**Cecal contents metabolites of mice mono-colonized with Clostridium sporogenes**

Germ-free male Swiss Webster mice were colonized with Clostridium sporogenes ATCC 15579 alone and kept on standard chow for four weeks. C. sporogenes ferments amino acids by coupled oxidation and reduction (Stickland metabolism) and is known to convert tryptophan to indolepropionic acid. Cecal contents were profiled by reversed-phase LC-MS in negative mode against a library of authentic standards.

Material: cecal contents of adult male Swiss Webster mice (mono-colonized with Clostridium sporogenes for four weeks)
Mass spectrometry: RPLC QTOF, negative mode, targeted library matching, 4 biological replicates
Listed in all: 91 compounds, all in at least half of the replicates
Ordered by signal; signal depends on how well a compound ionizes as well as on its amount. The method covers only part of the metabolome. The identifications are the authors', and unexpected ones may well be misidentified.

Rank,Metabolite
1,Linoleic acid
2,Palmitic acid
3,Gluconic acid
4,5-Aminopentanoic acid or Betaine
5,Leucine or Norleucine
6,Taurocholic acid
7,Glutamic acid
8,Pentadecanoic acid
9,Norvaline
10,N-Acetylmethionine
11,Methyl beta-galactoside
12,Citric acid or Isocitric acid
13,Indolepropionic acid
14,Hexose
15,Tryptophan
16,Lactose
17,Arabinose
18,Galactitol or Mannitol
19,Aspartic acid
20,Lactic acid
21,4-Aminobutyric acid
22,Glucuronic acid
23,Galactaric acid or Saccharic acid
24,Creatinine
25,4-Pyridoxic acid
26,Taurine
27,Inosine
28,Glutamine
29,Taurochenodeoxycholic acid
30,N-Acetylaspartic acid
31,Quinic acid
32,Arabitol or Xylitol
33,2-Hydroxy-3-methylpentanoic acid or 2-Hydroxy-4-methylpentanoic acid
34,Tauroursodeoxycholic acid
35,N-Acetylglutamic acid
36,Malonic acid
37,Methionine
38,Hydroxyglutaric acid or Citramalic acid
39,3-Ureidopropionic acid or Asparagine or Glycyl-glycine
40,Ascorbic acid or Glucuronolactone
41,Aconitic acid
42,Malic acid
43,"1,6-Anhydroglucose"
44,Serine
45,6-Hydroxynicotinic acid
46,Allothreonine or Homoserine
47,Isethionic acid
48,Allantoin
49,3-Phenyllactic acid
50,N-Formylmethionine
51,Pyroglutamic acid
52,8-Hydroxyquinoline or Indole-3-carboxaldehyde
53,Cinnamoylglycine
54,N-Acetylneuraminic acid
55,Histidine
56,N-Acetylalanine
57,4-Ethyloctanoic acid
58,Maleamic acid
59,5-Sulfosalicylic acid
60,N-Acetylphenylalanine
61,N-Acetylglucosamine
62,"2,4-Dihydroxybutanoic acid"
63,Arginine
64,Ferulic acid
65,Glyceric acid
66,Aspartyl-phenylalanine
67,N-Acetylglutamine
68,Pantothenic acid
69,Hippuric acid
70,Androsterone
71,4-Methylvaleric acid
72,3-Sulfinoalanine
73,Uric acid
74,Shikimic acid
75,2-Hydroxybutyric acid or 3-Hydroxybutyric acid or 3-Hydroxyisobutyric acid
76,Suberic acid
77,Cystathionine
78,2-Oxoadipic acid
79,Xanthine
80,Hydroxyphenyllactic acid
81,2-Oxoglutaric acid
82,5-Hydroxymethyl-2-furancarboxylic acid
83,N-Acetyltryptophan
84,Phthalic acid
85,Homovanillic acid sulfate
86,Adenine
87,Levulinic acid
88,Thymidine
89,Thymine
90,Uridine
91,"2,6-Dihydroxybenzoic acid"

Indolepropionic acid, a characteristic product of C. sporogenes tryptophan reduction, is detected. So is a signal assigned to 5-aminopentanoic acid or betaine; the former is the product of reductive proline metabolism in this species. Fatty acids otherwise dominate.